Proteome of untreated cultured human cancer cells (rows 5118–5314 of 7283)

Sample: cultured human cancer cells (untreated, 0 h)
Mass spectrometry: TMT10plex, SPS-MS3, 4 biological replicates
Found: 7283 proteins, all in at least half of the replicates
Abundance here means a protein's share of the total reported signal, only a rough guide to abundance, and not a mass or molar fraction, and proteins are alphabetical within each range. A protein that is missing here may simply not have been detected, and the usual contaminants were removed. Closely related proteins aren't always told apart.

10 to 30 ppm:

| symbol | accession | protein name |
| --- | --- | --- |
| ABR | Q12979 | Active breakpoint cluster region-related protein |
| ACP2 | P11117 | Lysosomal acid phosphatase |
| ADAM9 | Q13443 | Disintegrin and metalloproteinase domain-containing protein 9 |
| AGFG2 | O95081 | Arf-GAP domain and FG repeat-containing protein 2 |
| ALG13 | Q9NP73 | UDP-N-acetylglucosamine transferase subunit ALG13 |
| AMBRA1 | Q9C0C7 | Activating molecule in BECN1-regulated autophagy protein 1 |
| APAF1 | O14727 | Apoptotic protease-activating factor 1 |
| APLP1 | P51693 | Amyloid beta precursor like protein 1 |
| APOL2 | J3KQL8 | Apolipoprotein L2 |
| ARID5B | Q14865 | AT-rich interactive domain-containing protein 5B |
| ARMCX4 | Q5H9R4 | Armadillo repeat-containing X-linked protein 4 |
| ATF7IP | Q6VMQ6 | Activating transcription factor 7-interacting protein 1 |
| ATG5 | Q9H1Y0 | Autophagy protein 5 |
| AUH | Q13825 | Methylglutaconyl-CoA hydratase, mitochondrial |
| AVEN | Q9NQS1 | Cell death regulator Aven |
| BCAR1 | P56945 | Breast cancer anti-estrogen resistance protein 1 |
| BCKDK | O14874 | Branched-chain alpha-ketoacid dehydrogenase kinase |
| C3orf38 | Q5JPI3 | Uncharacterized protein C3orf38 |
| C7orf25 | Q9BPX7 | UPF0415 protein C7orf25 |
| C8orf82 | Q6P1X6 | UPF0598 protein C8orf82 |
| CA14 | Q9ULX7 | Carbonic anhydrase 14 |
| CARD19 | Q96LW7 | Caspase recruitment domain-containing protein 19 |
| CARNMT1 | Q8N4J0 | Carnosine N-methyltransferase |
| CAST | P20810 | Calpastatin |
| CBX6 | O95503 | Chromobox protein homolog 6 |
| CCDC43 | Q96MW1 | Coiled-coil domain-containing protein 43 |
| CCDC71L | Q8N9Z2 | Coiled-coil domain-containing protein 71L |
| CCP110 | O43303 | Centriolar coiled-coil protein of 110 kDa |
| CD151 | P48509 | CD151 antigen |
| CD320 | Q9NPF0 | CD320 antigen |
| CDC34 | P49427 | Ubiquitin-conjugating enzyme E2 R1 |
| CENPQ | Q7L2Z9 | Centromere protein Q |
| CEP112 | Q8N8E3 | Centrosomal protein of 112 kDa |
| CES2 | O00748 | Cocaine esterase |
| CFAP36 | Q96G28 | Cilia- and flagella-associated protein 36 |
| CHST14 | Q8NCH0 | Carbohydrate sulfotransferase 14 |
| CHTF8 | P0CG13 | Chromosome transmission fidelity protein 8 homolog |
| CLGN | O14967 | Calmegin |
| CLK4 | Q9HAZ1 | Dual specificity protein kinase CLK4 |
| CNOT9 | Q92600 | CCR4-NOT transcription complex subunit 9 |
| CRTC3 | Q6UUV7 | CREB-regulated transcription coactivator 3 |
| CSTF1 | Q05048 | Cleavage stimulation factor subunit 1 |
| DCAF5 | Q96JK2 | DDB1- and CUL4-associated factor 5 |
| DENND10/DENND10P1 | Q8TCE6 | DENN domain-containing protein 10 |
| DENND1A | Q8TEH3 | DENN domain-containing protein 1A |
| DHRS7B | Q6IAN0 | Dehydrogenase/reductase SDR family member 7B |
| DTD2 | Q96FN9 | D-aminoacyl-tRNA deacylase 2 |
| DTL | Q9NZJ0 | Denticleless protein homolog |
| ELP5 | Q8TE02 | Elongator complex protein 5 |
| EPN2 | I3L2B2 | Epsin 2 |
| ERCC6 | Q03468 | DNA excision repair protein ERCC-6 |
| EURL | Q9NYK6 | Protein EURL homolog |
| EXOSC9 | Q06265 | Exosome complex component RRP45 |
| FAM117B | Q6P1L5 | Protein FAM117B |
| FAM193B | Q96PV7 | Protein FAM193B |
| FASTKD2 | Q9NYY8 | FAST kinase domain-containing protein 2, mitochondrial |
| FBN1 | P35555 | Fibrillin-1 |
| FER | P16591 | Tyrosine-protein kinase Fer |
| FGFR1OP2 | Q9NVK5 | FGFR1 oncogene partner 2 |
| FIG4 | Q92562 | Polyphosphoinositide phosphatase |
| FLYWCH2 | Q96CP2 | FLYWCH family member 2 |
| FXN | Q16595 | Frataxin, mitochondrial |
| GMEB1 | Q9Y692 | Glucocorticoid modulatory element-binding protein 1 |
| GMIP | Q9P107 | GEM-interacting protein |
| GNAI2 | P04899 | Guanine nucleotide-binding protein G(i) subunit alpha-2 |
| GPN1 | Q9HCN4 | GPN-loop GTPase 1 |
| GPR107 | Q5VW38 | Protein GPR107 |
| GSK3A | P49840 | Glycogen synthase kinase-3 alpha |
| HIRIP3 | Q9BW71 | HIRA-interacting protein 3 |
| HLA-C | P10321 | HLA class I histocompatibility antigen, C alpha chain |
| HOMEZ | Q8IX15 | Homeobox and leucine zipper protein Homez |
| ICE2 | Q659A1 | Little elongation complex subunit 2 |
| IFT20 | Q8IY31 | Intraflagellar transport protein 20 homolog |
| INIP | Q9NRY2 | SOSS complex subunit C |
| ITGB5 | P18084 | Integrin beta-5 |
| JUP | P14923 | Junction plakoglobin |
| KAT6A | Q92794 | Histone acetyltransferase KAT6A |
| KATNA1 | O75449 | Katanin p60 ATPase-containing subunit A1 |
| KIAA0930 | Q6ICG6 | Uncharacterized protein KIAA0930 |
| KIAA2013 | Q8IYS2 | Uncharacterized protein KIAA2013 |
| KLHL12 | Q53G59 | Kelch-like protein 12 |
| KLHL14 | Q9P2G3 | Kelch-like protein 14 |
| KMT2C | Q8NEZ4 | Histone-lysine N-methyltransferase 2C |
| KMT5A | Q9NQR1 | N-lysine methyltransferase KMT5A |
| KREMEN2 | Q8NCW0 | Kremen protein 2 |
| LACTB | P83111 | Serine beta-lactamase-like protein LACTB, mitochondrial |
| LAMA1 | P25391 | Laminin subunit alpha-1 |
| LARP1B | Q659C4 | La-related protein 1B |
| LARP6 | Q9BRS8 | La-related protein 6 |
| LGMN | Q99538 | Legumain |
| LINS1 | Q8NG48 | Protein Lines homolog 1 |
| MAFF | Q9ULX9 | Transcription factor MafF |
| MAGED1 | Q9Y5V3 | Melanoma-associated antigen D1 |
| MAST2 | Q6P0Q8 | Microtubule-associated serine/threonine-protein kinase 2 |
| MCFD2 | Q8NI22 | Multiple coagulation factor deficiency protein 2 |
| MEAK7 | Q6P9B6 | MTOR-associated protein MEAK7 |
| MED12L | Q86YW9 | Mediator of RNA polymerase II transcription subunit 12-like protein |
| METTL8 | Q9H825 | tRNA N(3)-cytidine methyltransferase METTL8, mitochondrial |
| MEX3D | Q86XN8 | RNA-binding protein MEX3D |
| MFGE8 | Q08431 | Lactadherin |
| MLYCD | O95822 | Malonyl-CoA decarboxylase, mitochondrial |
| MORF4L2 | Q15014 | Mortality factor 4-like protein 2 |
| MRTFA | Q969V6 | Myocardin-related transcription factor A |
| MTERF4 | Q7Z6M4 | Transcription termination factor 4, mitochondrial |
| MTNAP1 | Q9BSJ5 | Mitochondrial nucleoid-associated protein 1 |
| MVP | Q14764 | Major vault protein |
| MYO19 | Q96H55 | Unconventional myosin-XIX |
| NBR1 | Q14596 | Next to BRCA1 gene 1 protein |
| NCBP1 | Q09161 | Nuclear cap-binding protein subunit 1 |
| NDUFAB1 | O14561 | Acyl carrier protein, mitochondrial |
| NDUFAF3 | Q9BU61 | NADH dehydrogenase [ubiquinone] 1 alpha subcomplex assembly factor 3 |
| NFIX | Q14938 | Nuclear factor 1 X-type |
| NR2C2 | P49116 | Nuclear receptor subfamily 2 group C member 2 |
| NRBF2 | Q96F24 | Nuclear receptor-binding factor 2 |
| NRDE2 | Q9H7Z3 | Nuclear exosome regulator NRDE2 |
| NT5C3B | Q969T7 | 7-methylguanosine phosphate-specific 5'-nucleotidase |
| NUDCD1 | Q96RS6 | NudC domain-containing protein 1 |
| NUMA1 | A0A087WY61 |  |
| OCC1 | Q8TAD7 | Overexpressed in colon carcinoma 1 protein |
| OGFOD2 | Q6N063 | 2-oxoglutarate and iron-dependent oxygenase domain-containing protein 2 |
| PAGR1 | Q9BTK6 | PAXIP1-associated glutamate-rich protein 1 |
| PBXIP1 | Q96AQ6 | Pre-B-cell leukemia transcription factor-interacting protein 1 |
| PCBD2 | Q9H0N5 | Pterin-4-alpha-carbinolamine dehydratase 2 |
| PCBP3 | P57721 | Poly(rC)-binding protein 3 |
| PDCD2L | Q9BRP1 | Programmed cell death protein 2-like |
| PDE4A | P27815 | 3',5'-cyclic-AMP phosphodiesterase 4A |
| PEX3 | P56589 | Peroxisomal biogenesis factor 3 |
| PHF12 | Q96QT6 | PHD finger protein 12 |
| PHF2 | O75151 | Lysine-specific demethylase PHF2 |
| PHKA1 | P46020 | Phosphorylase b kinase regulatory subunit alpha, skeletal muscle isoform |
| PI4KA | P42356 | Phosphatidylinositol 4-kinase alpha |
| PICK1 | Q9NRD5 | PRKCA-binding protein |
| PKNOX1 | P55347 | Homeobox protein PKNOX1 |
| PLA2G3 | Q9NZ20 | Group 3 secretory phospholipase A2 |
| POLR1H | Q9P1U0 | DNA-directed RNA polymerase I subunit RPA12 |
| POMGNT1 | Q8WZA1 | Protein O-linked-mannose beta-1,2-N-acetylglucosaminyltransferase 1 |
| PPP1CC | P36873 | Serine/threonine-protein phosphatase PP1-gamma catalytic subunit |
| PPP2R5C | Q13362 | Serine/threonine-protein phosphatase 2A 56 kDa regulatory subunit gamma isoform |
| PRDM2 | Q13029 | PR domain zinc finger protein 2 |
| PRELID1 | Q9Y255 | PRELI domain-containing protein 1, mitochondrial |
| PROS1 | P07225 | Vitamin K-dependent protein S |
| PROSER2 | Q86WR7 | Proline and serine-rich protein 2 |
| PTBP2 | Q9UKA9 | Polypyrimidine tract-binding protein 2 |
| RAB2B | Q8WUD1 | Ras-related protein Rab-2B |
| RABAC1 | Q9UI14 | Prenylated Rab acceptor protein 1 |
| RANBP10 | Q6VN20 | Ran-binding protein 10 |
| RFWD3 | Q6PCD5 | E3 ubiquitin-protein ligase RFWD3 |
| RMDN2 | Q96LZ7 | Regulator of microtubule dynamics protein 2 |
| RMND5A | Q9H871 | E3 ubiquitin-protein transferase RMND5A |
| RNASEH2C | Q8TDP1 | Ribonuclease H2 subunit C |
| SAC3D1 | A6NKF1 | SAC3 domain-containing protein 1 |
| SCAPER | Q9BY12 | S phase cyclin A-associated protein in the endoplasmic reticulum |
| SCLT1 | Q96NL6 | Sodium channel and clathrin linker 1 |
| SELENOM | Q8WWX9 | Selenoprotein M |
| SEPTIN8 | Q92599 | Septin-8 |
| SERPINB9 | P50453 | Serpin B9 |
| SERPING1 | P05155 | Plasma protease C1 inhibitor |
| SETD5 | Q9C0A6 | Histone-lysine N-methyltransferase SETD5 |
| SETD7 | Q8WTS6 | Histone-lysine N-methyltransferase SETD7 |
| SGSH | P51688 | N-sulphoglucosamine sulphohydrolase |
| SHOX2 | O60902 | Short stature homeobox protein 2 |
| SLC45A4 | Q5BKX6 | Solute carrier family 45 member 4 |
| SMARCD3 | Q6STE5 | SWI/SNF-related matrix-associated actin-dependent regulator of chromatin subfamily D member 3 |
| SP4 | Q02446 | Transcription factor Sp4 |
| STX12 | Q86Y82 | Syntaxin-12 |
| SUV39H2 | Q9H5I1 | Histone-lysine N-methyltransferase SUV39H2 |
| TAF4 | O00268 | Transcription initiation factor TFIID subunit 4 |
| TAMM41 | Q96BW9 | Phosphatidate cytidylyltransferase, mitochondrial |
| TCEAL3/TCEAL5/TCEAL6 | Q969E4 | Transcription elongation factor A protein-like 3 |
| THTPA | Q9BU02 | Thiamine-triphosphatase |
| TIMM10B | Q9Y5J6 | Mitochondrial import inner membrane translocase subunit Tim10 B |
| TIMP1 | P01033 | Metalloproteinase inhibitor 1 |
| TIPIN | Q9BVW5 | TIMELESS-interacting protein |
| TLE4 | Q04727 | Transducin-like enhancer protein 4 |
| TMED1 | Q13445 | Transmembrane emp24 domain-containing protein 1 |
| TOLLIP | Q9H0E2 | Toll-interacting protein |
| TRAF3 | Q13114 | TNF receptor-associated factor 3 |
| TRIM71 | Q2Q1W2 | E3 ubiquitin-protein ligase TRIM71 |
| TTC31 | Q49AM3 | Tetratricopeptide repeat protein 31 |
| UBTD2 | Q8WUN7 | Ubiquitin domain-containing protein 2 |
| UQCC3 | Q6UW78 | Ubiquinol-cytochrome-c reductase complex assembly factor 3 |
| UQCRH/UQCRHL | P07919 | Cytochrome b-c1 complex subunit 6, mitochondrial |
| USP34 | Q70CQ2 | Ubiquitin carboxyl-terminal hydrolase 34 |
| UVSSA | Q2YD98 | UV-stimulated scaffold protein A |
| VPS52 | Q8N1B4 | Vacuolar protein sorting-associated protein 52 homolog |
| WDR20 | Q8TBZ3 | WD repeat-containing protein 20 |
| WWC3 | Q9ULE0 | Protein WWC3 |
| WWP2 | O00308 | NEDD4-like E3 ubiquitin-protein ligase WWP2 |
| ZBTB14 | O43829 | Zinc finger and BTB domain-containing protein 14 |
| ZNF174 | Q15697 | Zinc finger protein 174 |
| ZNF280D | Q6N043 | Zinc finger protein 280D |
| ZNF3 | P17036 | Zinc finger protein 3 |
| ZNF397 | Q8NF99 | Zinc finger protein 397 |
| ZNF420 | Q8TAQ5 | Zinc finger protein 420 |
| ZNF511 | Q8NB15 | Zinc finger protein 511 |
| ZNF768 | Q9H5H4 | Zinc finger protein 768 |
| ZNF800 | Q2TB10 | Zinc finger protein 800 |